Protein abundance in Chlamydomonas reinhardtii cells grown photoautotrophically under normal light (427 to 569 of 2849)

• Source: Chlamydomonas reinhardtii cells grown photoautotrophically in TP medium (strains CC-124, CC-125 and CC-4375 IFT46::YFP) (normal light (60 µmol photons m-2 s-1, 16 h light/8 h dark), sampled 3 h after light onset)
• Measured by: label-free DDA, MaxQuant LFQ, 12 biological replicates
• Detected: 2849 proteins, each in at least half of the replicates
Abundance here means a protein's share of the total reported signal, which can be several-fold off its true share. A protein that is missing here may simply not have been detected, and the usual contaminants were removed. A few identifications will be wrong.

• SIR4 (Ferredoxin-sulfite reductase___(1 of 2) 1.8.7.1 - Assimilatory sulfite reductase (ferredoxin) / Sulfite reductase (ferredoxin)) [CHLRE_08g365692v5] — 0.034%
• BCA2 (Branched-chain amino acid aminotransferase___(1 of 1) PTHR11825:SF46 - BRANCHED-CHAIN-AMINO-ACID AMINOTRANSFERASE 3, CHLOROPLASTIC) [CHLRE_05g245900v5] — 0.034%
• QCR9 (Ubiquinol:cytochrome c oxidoreductase 7 kDa subunit___(1 of 1) K00419 - ubiquinol-cytochrome c reductase subunit 9 (QCR9, UCRC)) [CHLRE_11g468950v5] — 0.034%
• PREP1 (Presequence protease___(1 of 1) PTHR11851:SF68 - PRESEQUENCE PROTEASE 1, CHLOROPLASTIC/MITOCHONDRIAL-RELATED) [CHLRE_01g020918v5] — 0.034%
• GME (GDP-D-mannose 3,5-epimerase___(1 of 1) 5.1.3.18 - GDP-mannose 3,5-epimerase) [CHLRE_01g019250v5] — 0.034%
• GPM1 (Phosphoglucomutase___(1 of 1) PTHR22573//PTHR22573:SF2 - PHOSPHOHEXOMUTASE FAMILY MEMBER // PHOSPHOGLUCOMUTASE) [CHLRE_06g278210v5] — 0.034%
• CPX1 (Coproporphyrinogen III oxidase___(1 of 1) PTHR10755:SF0 - OXYGEN-DEPENDENT COPROPORPHYRINOGEN-III OXIDASE, MITOCHONDRIAL) [Cre02.g085450.t1.2] — 0.033%
• CHLRE_17g705000v5 (Uncharacterized protein) — 0.033%
• COX12 (Mitochondrial cytochrome c oxidase subunit___(1 of 1) K02267 - cytochrome c oxidase subunit 6b (COX6B)) [CHLRE_06g304350v5] — 0.033%
• CHLRE_09g388726v5 ((1 of 1) 3.1.3.32 - Polynucleotide 3-phosphatase / 2(3)-polynucleotidase) — 0.033%
• PYC1 (Pyruvate carboxylase___(1 of 1) 6.4.1.1 - Pyruvate carboxylase / Pyruvic carboxylase) [CHLRE_06g258700v5] — 0.033%
• CHLRE_06g278195v5 (//unknown protein//) — 0.032%
• CAT1 (Mono-functional catalase___(1 of 1) 1.11.1.6 - Catalase) [CHLRE_09g417150v5] — 0.032%
• HEL23 (Cytoplasmic DExD/H-box RNA helicase___(1 of 1) K12614 - ATP-dependent RNA helicase DDX6/DHH1 (DDX6, RCK, DHH1)) [CHLRE_04g223850v5] — 0.032%
• APX1 (ascorbate peroxidase___(1 of 1) PTHR31356//PTHR31356:SF1 - FAMILY NOT NAMED // L-ASCORBATE PEROXIDASE S, CHLOROPLASTIC/MITOCHONDRIAL-RELATED) [Cre02.g087700.t1.2] — 0.032%
• CHLRE_05g233305v5 (Uncharacterized protein) — 0.032%
• CHLRE_03g213537v5 ((1 of 1) K01527 - nascent polypeptide-associated complex subunit beta (EGD1, BTF3)) — 0.032%
• ATP5 (Mitochondrial ATP synthase subunit 5, OSCP subunit___(1 of 1) K02137 - F-type H+-transporting ATPase subunit O (ATPeF0O, ATP5O, ATP5)) [CHLRE_16g680000v5] — 0.032%
• BCX1 (Acetyl-CoA carboxylase beta-carboxyltransferase subunit___(1 of 1) K01963 - acetyl-CoA carboxylase carboxyl transferase subunit beta (accD)) [CHLRE_12g484000v5] — 0.032%
• TRXH (Thioredoxin H-type) [P80028] — 0.032%
• CHLRE_01g000350v5 (possible oxidoreductase___(1 of 1) 1.14.13.12 - Benzoate 4-monooxygenase / p-hydroxybenzoate hydroxylase) — 0.032%
• RIP1 [Cre01.g051900.t1.2] — 0.032%
• ELI2 (Early light-inducible protein___(1 of 5) PTHR14154//PTHR14154:SF14 - UPF0041 BRAIN PROTEIN 44-RELATED // SUBFAMILY NOT NAMED) [Cre09.g393173.t1.1] — 0.032%
• CHLRE_09g394450v5 (Ran-binding protein 1___(1 of 1) K15306 - Ran-binding protein 1 (RANBP1)) — 0.032%
• ICL3 (Putative isocitrate lyase/malate synthase___(1 of 1) 2.7.8.23 - Carboxyvinyl-carboxyphosphonate phosphorylmutase / CPEP phosphonomutase) [CHLRE_03g200250v5] — 0.032%
• ALB3.2 (Inner membrane ALBINO3-like protein 2, chloroplastic) [Q8LKI3] — 0.032%
• PHC58 (Pherophorin-chlamydomonas homolog 58___(1 of 70) PF12499 - Pherophorin (DUF3707)) [CHLRE_14g612633v5] — 0.032%, seen in 9 of 12
• PRPS6 (Chloroplast Ribosomal Protein S6___(1 of 1) PTHR21011:SF1 - 28S RIBOSOMAL PROTEIN S6, MITOCHONDRIAL) [CHLRE_12g520600v5] — 0.032%
• FKBP12 (Peptidyl-prolyl cis-trans isomerase, FKBP-type, Flagellar Associated___(1 of 1) K09568 - FK506-binding protein 1) [CHLRE_13g586300v5] — 0.031%
• CIS2 (Citrate synthase, glyoxysomal/microbody form___(1 of 1) PTHR11739:SF4 - CITRATE SYNTHASE, PEROXISOMAL) [CHLRE_03g149100v5] — 0.031%
• CSP41B [Cre10.g435800.t1.2] — 0.031%
• PRPS13 (Chloroplast ribosomal protein S13___(1 of 1) K02952 - small subunit ribosomal protein S13 (RP-S13, rpsM)) [CHLRE_12g493950v5] — 0.031%
• CHLRE_10g456050v5 (AGG3 Paralog___(1 of 4) K03809 - NAD(P)H dehydrogenase (quinone) (wrbA)) — 0.031%
• CHLRE_17g700750v5 (GPR1/FUN34/YaaH family membrane protein___(1 of 5) PTHR30178 - INNER MEMBRANE PROTEIN YAAH) — 0.031%, seen in 8 of 12
• CHLRE_16g668200v5 (PHD-type zinc-finger protein___(1 of 1) KOG1973 - Chromatin remodeling protein, contains PHD Zn-finger) — 0.031%, seen in 7 of 12
• CPN11 (Chaperonin 11, probably chloroplastic___(1 of 1) PTHR10772//PTHR10772:SF13 - 10 KDA HEAT SHOCK PROTEIN // CHLOROPLAST CHAPERONIN 10) [CHLRE_16g673729v5] — 0.031%
• ATS1 (ATP-sulfurylase___(1 of 2) 2.7.7.4 - Sulfate adenylyltransferase / Sulfurylase) [CHLRE_03g203850v5] — 0.031%
• MDY3 (NAD-dependent malate dehydrogenase___(1 of 1) K00025 - malate dehydrogenase (MDH1)) [CHLRE_02g145800v5] — 0.031%
• MTT1 (Mitochondrial transcription termination factor___(1 of 13) PF02536 - mTERF (mTERF)) [CHLRE_16g651550v5] — 0.031%
• CHLRE_06g279400v5 (Serine carboxypeptidase___(1 of 3) K09645 - vitellogenic carboxypeptidase-like protein) — 0.031%
• CGS1 (Cystathionine gamma-synthase___(1 of 1) 2.5.1.48 - Cystathionine gamma-synthase / O-succinylhomoserine synthetase) [CHLRE_03g144627v5] — 0.031%
• ASA5 (Mitochondrial F1F0 ATP synthase associated protein 5) [CHLRE_17g721300v5] — 0.031%
• IPP1 (Inositol-phosphate phosphatase___(1 of 2) K01092 - myo-inositol-1(or 4)-monophosphatase (E3.1.3.25, IMPA, suhB)) [CHLRE_02g085900v5] — 0.03%
• NUO9 (NADH:ubiquinone oxidoreductase ND9 subunit___(1 of 1) K03936 - NADH dehydrogenase (ubiquinone) Fe-S protein 3 (NDUFS3)) [CHLRE_07g327400v5] — 0.03%
• UCP1 (mitochondrial uncoupling protein___(1 of 1) PTHR24089//PTHR24089:SF200 - FAMILY NOT NAMED // MITOCHONDRIAL UNCOUPLING PROTEIN 1) [CHLRE_06g278750v5] — 0.03%
• CHLRE_08g364800v5 ((1 of 1) 6.3.5.3 - Phosphoribosylformylglycinamidine synthase / Phosphoribosylformylglycinamidine synthetase) — 0.03%
• MSD2 (Mn superoxide dismutase___(1 of 1) PTHR11404//PTHR11404:SF6 - SUPEROXIDE DISMUTASE 2 // SUPEROXIDE DISMUTASE) [Cre13.g605150.t1.2] — 0.03%
• TEF5 (Rieske [2Fe-2S] domain, putative, chloroplast location proposed___(1 of 1) PTHR21496:SF0 - RIESKE DOMAIN-CONTAINING PROTEIN) [CHLRE_09g411200v5] — 0.03%
• PETF (Ferredoxin, chloroplastic) [P07839] — 0.03%, seen in 11 of 12
• CHLRE_07g344550v5 ((1 of 3) 1.1.1.95 - Phosphoglycerate dehydrogenase / Phosphoglyceric acid dehydrogenase) — 0.029%
• RPL38 (Ribosomal protein L38___(1 of 1) K02923 - large subunit ribosomal protein L38e (RP-L38e, RPL38)) [CHLRE_07g325746v5] — 0.029%
• TRXx (Thioredoxin x, chloroplastic___(1 of 1) PTHR10438//PTHR10438:SF270 - THIOREDOXIN // THIOREDOXIN X, CHLOROPLASTIC) [Cre01.g052250.t1.2] — 0.029%
• FAP41 (Flagellar Associated Protein 41) [CHLRE_10g452250v5] — 0.029%
• CHLRE_03g150700v5 ((1 of 1) KOG1710//KOG4214 - MYND Zn-finger and ankyrin repeat protein // Myotrophin and similar proteins) — 0.029%, seen in 9 of 12
• ATP4 (Mitochondrial F1F0 ATP synthase, delta subunit___(1 of 1) K02134 - F-type H+-transporting ATPase subunit delta (ATPeF1D, ATP5D, ATP16)) [CHLRE_11g467707v5] — 0.029%
• RFS2 (Riboflavin synthase___(1 of 1) 2.5.1.78 - 6,7-dimethyl-8-ribityllumazine synthase / Lumazine synthase) [CHLRE_02g088850v5] — 0.029%
• HON1 (Histone H1___(1 of 3) K11275 - histone H1/5 (H1_5)) [CHLRE_13g567450v5] — 0.029%
• CHLRE_03g152150v5 (//unknown protein//) — 0.029%
• LCI19 (Gamma hydroxybutyrate dehydrogenase___(1 of 2) 1.1.1.26 - Glyoxylate reductase / NADH-dependent glyoxylate reductase) [CHLRE_11g467617v5] — 0.029%
• CYN19-3 (Cyclophilin___(1 of 1) K09565 - peptidyl-prolyl isomerase F (cyclophilin D) (PPIF)) [CHLRE_13g588100v5] — 0.029%
• AST3 (Aspartate aminotransferase___(1 of 1) K00811 - aspartate aminotransferase, chloroplastic (ASP5)) [CHLRE_02g097900v5] — 0.028%
• CHLRE_13g566650v5 ((1 of 1) PTHR24096:SF134 - LONG CHAIN ACYL-COA SYNTHETASE 2) — 0.028%
• RPS23 (Cytosolic 80S ribosomal protein S23___(1 of 1) K02973 - small subunit ribosomal protein S23e (RP-S23e, RPS23)) [CHLRE_12g504200v5] — 0.028%
• CSP41A [CHLRE_10g440050v5] — 0.028%
• CHLRE_02g142206v5 (//unknown protein//) — 0.028%
• NAB1 [Cre06.g268600.t1.2] — 0.028%
• ATO1 (Acetyl-CoA acyltransferase___(1 of 1) 2.3.1.16 - Acetyl-CoA C-acyltransferase / Beta-ketothiolase) [CHLRE_17g723650v5] — 0.028%
• FAP224 (Flagellar Associated Protein 224___(1 of 1) PTHR14208 - BASIC LEUCINE ZIPPER AND W2 DOMAIN-CONTAINING PROTEIN) [CHLRE_06g298350v5] — 0.028%
• PSB28 (Photosystem II associated subunit 28___(1 of 1) K08903 - photosystem II 13kDa protein (psb28)) [CHLRE_10g440450v5] — 0.028%, seen in 11 of 12
• SDH2 (Iron-sulfur subunit of mitochondrial succinate dehydrogenase___(1 of 1) K00235 - succinate dehydrogenase (ubiquinone) iron-sulfur subunit (SDHB, SDH2)) [CHLRE_06g264200v5] — 0.028%
• FAP113 (Membrane-associated hydroxyproline-rich glycoprotein 6___(1 of 2) PTHR16861 - GLYCOPROTEIN 38) [CHLRE_07g321400v5] — 0.028%
• CHLRE_09g394621v5 ((1 of 4) KOG0993 - Rab5 GTPase effector Rabaptin-5) — 0.028%
• CHLRE_13g567850v5 ((1 of 1) K11128 - H/ACA ribonucleoprotein complex subunit 1 (GAR1, NOLA1)) — 0.028%
• CHLRE_16g677450v5 ((1 of 2) 5.1.3.15 - Glucose-6-phosphate 1-epimerase) — 0.028%
• CHLRE_01g050550v5 ((1 of 1) PF09360 - Iron-binding zinc finger CDGSH type (zf-CDGSH)) — 0.028%
• HEL47 (DEAD box ATP-dependent RNA helicase___(1 of 1) PTHR24031:SF235 - DEAD-BOX ATP-DEPENDENT RNA HELICASE 37-RELATED) [CHLRE_10g427700v5] — 0.028%
• CHLRE_06g273000v5 (Protein Kinase C Binding Protein___(1 of 1) K02503 - histidine triad (HIT) family protein (HINT1, hinT, hit)) — 0.028%
• CHLRE_13g578501v5 ((1 of 5) PTHR12706:SF13 - RING/FYVE/PHD ZINC FINGER DOMAIN-CONTAINING PROTEIN) — 0.027%, seen in 6 of 12
• HNR1 (Heterogeneous nuclear ribonucleoprotein___(1 of 1) K12898 - heterogeneous nuclear ribonucleoprotein F/H (HNRNPF_H)) [CHLRE_17g741850v5] — 0.027%
• CGL78 (Conserved in the Green Lineage___(1 of 1) PF10674 - Protein of unknown function (DUF2488) (Ycf54)) [CHLRE_12g490500v5] — 0.027%
• CHLRE_10g430501v5 ((1 of 1) PTHR22904//PTHR22904:SF331 - TPR REPEAT CONTAINING PROTEIN // CARBOXYLATE CLAMP-TETRATRICOPEPTIDE REPEAT PROTEIN) — 0.027%
• CHLRE_16g694850v5 (Arginine biosynthesis bifunctional protein ArgJ, chloroplastic) — 0.027%
• FAP204 (Flagellar Associated Protein 204___(1 of 1) PTHR23305//PTHR23305:SF11 - GTP-BINDING PROTEIN-RELATED // OBG-LIKE ATPASE 1) [CHLRE_02g104900v5] — 0.027%
• PDI2 (Protein disulfide isomerase___(1 of 1) PTHR18929:SF87 - PROTEIN C03H12.1, ISOFORM A) [CHLRE_01g033550v5] — 0.027%
• FAP (Fatty acid photodecarboxylase, chloroplastic) [A8JHB7] — 0.027%
• TSA1 (Alanyl-tRNA-synthetase___(1 of 1) PTHR11777//PTHR11777:SF18 - ALANYL-TRNA SYNTHETASE // ALANINE--TRNA LIGASE, CYTOPLASMIC) [CHLRE_02g143200v5] — 0.027%
• CHLRE_10g429100v5 ((1 of 1) PTHR11451//PTHR11451:SF21 - TRNA SYNTHETASE-RELATED // BIFUNCTIONAL GLUTAMATE/PROLINE--TRNA LIGASE) — 0.027%
• GLB1 (Nitrogen regulatory protein PII___(1 of 1) PTHR30115:SF11 - NITROGEN REGULATORY PROTEIN P-II HOMOLOG) [CHLRE_07g357350v5] — 0.026%
• SBD1 (Selenium binding protein___(1 of 1) PTHR23300//PTHR23300:SF0 - SELENIUM-BINDING PROTEIN // SELENIUM-BINDING PROTEIN 1) [CHLRE_03g166050v5] — 0.026%
• EIF5A (Eukaryotic initiation factor, eIF-5A___(1 of 1) K03263 - translation initiation factor 5A (EIF5A)) [CHLRE_02g097400v5] — 0.026%
• CHLRE_16g690431v5 ((1 of 1) 1.3.99.34 - Transferred entry: 1.3.7.11) — 0.026%
• CHLRE_06g278255v5 (//unknown protein//) — 0.026%
• CHLRE_17g715500v5 ((1 of 1) PTHR10681//PTHR10681:SF91 - THIOREDOXIN PEROXIDASE // SUBFAMILY NOT NAMED) — 0.026%
• PDS1 (phytoene desaturase___(1 of 1) K02293 - 15-cis-phytoene desaturase (PDS, crtP)) [Cre12.g509650.t1.2] — 0.026%
• TEF10a (Uncharacterized protein) [CHLRE_03g146167v5] — 0.026%
• SEC61A (SEC61-alpha subunit of ER-translocon___(1 of 1) K10956 - protein transport protein SEC61 subunit alpha (SEC61A)) [CHLRE_03g171350v5] — 0.026%
• CHLRE_03g156050v5 ((1 of 2) K02838 - ribosome recycling factor (frr, MRRF, RRF)) — 0.026%
• PGR5 (Proton-gradient related___(1 of 1) PTHR35709//PTHR35709:SF1 - FAMILY NOT NAMED // PROTEIN PROTON GRADIENT REGULATION 5, CHLOROPLASTIC) [CHLRE_05g242400v5] — 0.026%
• FAP124 (Flagellar Associated Protein 124___(1 of 1) K03178 - ubiquitin-activating enzyme E1 (UBE1, UBA1)) [CHLRE_09g386400v5] — 0.025%
• COX2A (Mitochondrial cytochrome c oxidase subunit II, protein IIa of split subunit___(1 of 2) PTHR22888:SF9 - CYTOCHROME C OXIDASE SUBUNIT 2) [Cre03.g154350.t1.2] — 0.025%
• TSK1 (Lysyl-tRNA synthetase___(1 of 1) PTHR22594//PTHR22594:SF35 - ASPARTYL/LYSYL-TRNA SYNTHETASE // LYSINE--TRNA LIGASE) [CHLRE_03g160500v5] — 0.025%
• RPS21 (Cytosolic 80S ribosomal protein S21___(1 of 1) K02971 - small subunit ribosomal protein S21e (RP-S21e, RPS21)) [CHLRE_03g203450v5] — 0.025%
• TSA2 (Alanyl-tRNA-synthetase___(1 of 1) PTHR11777:SF14 - ALANINE--TRNA LIGASE, CHLOROPLASTIC-RELATED) [CHLRE_08g368900v5] — 0.025%
• GUA1 (GMP synthetase___(1 of 1) 6.3.5.2 - GMP synthase (glutamine-hydrolyzing) / GMP synthetase (glutamine-hydrolyzing)) [CHLRE_02g092900v5] — 0.025%
• FAP8 (Flagellar Associated Protein 8___(1 of 1) K03456 - serine/threonine-protein phosphatase 2A regulatory subunit A (PPP2R1)) [CHLRE_11g477300v5] — 0.025%
• GDH2 (Glutamate dehydrogenase___(1 of 2) 1.4.1.3) [CHLRE_05g232150v5] — 0.025%
• TRX14 (EF-Hand domain-containing thioredoxin___(1 of 1) PTHR10891//PTHR10891:SF569 - EF-HAND CALCIUM-BINDING DOMAIN CONTAINING PROTEIN // SUBFAMILY NOT NAMED) [CHLRE_03g202950v5] — 0.025%
• CHLRE_01g054500v5 ((1 of 1) 1.6.1.2 - NAD(P)(+) transhydrogenase (Re/Si-specific) / Transhydrogenase) — 0.025%
• CPLD48 (Conserved in the Plant Lineage and Diatoms___(1 of 3) PF07386 - Protein of unknown function (DUF1499) (DUF1499)) [CHLRE_11g468750v5] — 0.025%
• CHLRE_09g388467v5 (Similar to GDP dissociation inhibitor GDI1___(1 of 1) K17255 - Rab GDP dissociation inhibitor (GDI1_2)) — 0.025%
• GGPS (Geranylgeranyl pyrophosphate synthase, putative chloroplast precursor___(1 of 1) 2.5.1.29 - Geranylgeranyl diphosphate synthase / Geranylgeranyl-PP synthetase) [CHLRE_12g484200v5] — 0.025%
• FLVB (thylakoid flavodiiron protein___(1 of 2) 1.5.3.22 - Coenzyme F420H(2) oxidase) [CHLRE_16g691800v5] — 0.025%
• CAH3 (Carbonic anhydrase 3___(1 of 1) PTHR18952:SF86 - CARBONIC ANHYDRASE-LIKE PROTEIN 1-RELATED) [Cre09.g415700.t1.2] — 0.025%
• AHD1 (Bifunctional aspartate kinase/homoserine dehydrogenase___(1 of 2) K12524 - bifunctional aspartokinase / homoserine dehydrogenase 1 (thrA)) [CHLRE_18g749447v5] — 0.025%
• COX4 (Mitochondrial cytochrome c oxidase subunit Vb, 13 kD___(1 of 1) PTHR10122 - CYTOCHROME C OXIDASE SUBUNIT 5B, MITOCHONDRIAL) [CHLRE_13g567600v5] — 0.024%
• OGD1 (2-oxoglutarate dehydrogenase, E1 subunit___(1 of 1) 1.2.4.2) [CHLRE_12g537200v5] — 0.024%
• CPLD31 (Conserved in the Plant Lineage and Diatoms___(1 of 2) PTHR35514:SF1 - THYLAKOID LUMENAL 15.0 KDA PROTEIN 2, CHLOROPLASTIC) [CHLRE_15g636050v5] — 0.024%
• ULP1 (//unknown protein//) [CHLRE_01g051500v5] — 0.024%
• TSN1 (Aspartyl-tRNA synthetase___(1 of 1) 6.1.1.22 - Asparagine--tRNA ligase / Asparaginyl-tRNA synthetase) [CHLRE_03g193800v5] — 0.024%
• SRS4 (Serine/arginine-rich pre-mRNA splicing factor___(1 of 2) K12896 - splicing factor, arginine/serine-rich 7 (SFRS7)) [CHLRE_09g408200v5] — 0.024%
• CP12 (Small protein associating with GAPDH and PRK___(1 of 2) PF02672 - CP12 domain (CP12)) [CHLRE_08g380250v5] — 0.024%
• NUOS1 (NADH:ubiquinone oxidoreductase 76 kDa subunit___(1 of 1) K03934 - NADH dehydrogenase (ubiquinone) Fe-S protein 1 (NDUFS1)) [CHLRE_12g535950v5] — 0.024%
• PLSB1 (Glycerol-3-phosphate acyltransferase, chloroplast precursor___(1 of 1) K00630 - glycerol-3-phosphate O-acyltransferase (ATS1)) [CHLRE_02g143000v5] — 0.024%
• PURM (Aminoimidazole Ribonucleotide synthetase___(1 of 1) 6.3.3.1 - Phosphoribosylformylglycinamidine cyclo-ligase / Phosphoribosylaminoimidazole synthetase) [CHLRE_07g318750v5] — 0.024%
• HCP2 (Hybrid-cluster protein___(1 of 4) 1.7.99.1 - Hydroxylamine reductase / Hydroxylamine (acceptor) reductase) [CHLRE_09g393543v5] — 0.024%
• CHLRE_01g054850v5 (//unknown protein//) — 0.024%
• DLL1 (Dynein 8 kDa light chain, flagellar outer arm) [Q39580] — 0.024%, seen in 9 of 12
• FAP211 (Flagellar Associated Protein 211) [CHLRE_02g077750v5] — 0.024%
• ycf4 (Photosystem I assembly protein Ycf4) [O20030] — 0.024%
• SMT1 (Sterol-C24-methyltransferase___(1 of 1) 2.1.1.143 - 24-methylenesterol C-methyltransferase / SMT(2)) [CHLRE_12g500500v5] — 0.023%
• CPN10 (Chaperonin 10___(1 of 4) K04078 - chaperonin GroES (groES, HSPE1)) [CHLRE_03g178450v5] — 0.023%
• NUO7 (NADH:ubiquinone oxidoreductase 49 kDa ND7 subunit___(1 of 1) K03935 - NADH dehydrogenase (ubiquinone) Fe-S protein 2 (NDUFS2)) [CHLRE_09g405850v5] — 0.023%
• SBE3 (Starch Branching Enzyme___(1 of 3) 2.4.1.18 - 1,4-alpha-glucan branching enzyme / Glycogen branching enzyme) [CHLRE_10g444700v5] — 0.023%
• MOT6 (EF-hand domain-containing protein) [CHLRE_03g197500v5] — 0.023%
• FAP346 (FAS Domain Flagellar Associated Protein 346___(1 of 10) PTHR10900 - PERIOSTIN-RELATED) [CHLRE_12g492600v5] — 0.023%
• TIC110 (110 kDa translocon at the inner membrane of chloroplasts___(1 of 1) PF16940 - Chloroplast envelope transporter (Tic110)) [CHLRE_10g452450v5] — 0.023%
• CHLM [CHLRE_12g498550v5] — 0.023%
• CHLRE_17g706600v5 (//unknown protein//) — 0.023%
• CHLRE_10g428750v5 ((1 of 1) K14792 - rRNA biogenesis protein RRP5 (RRP5, PDCD11)) — 0.023%
• AOF3 (Flavin-containing amine oxidase___(1 of 2) 5.4.99.9 - UDP-galactopyranose mutase) [Cre06.g272900.t1.2] — 0.023%
• GSN1 (Glutamate synthase, NADH-dependent___(1 of 1) 1.4.1.14) [CHLRE_13g592200v5] — 0.023%
• CTH1 [CHLRE_12g510050v5] — 0.022%
• CHLRE_07g316000v5 (Similar to Nuclear Transport Factor 2___(1 of 1) PTHR12612 - NUCLEAR TRANSPORT FACTOR 2) — 0.022%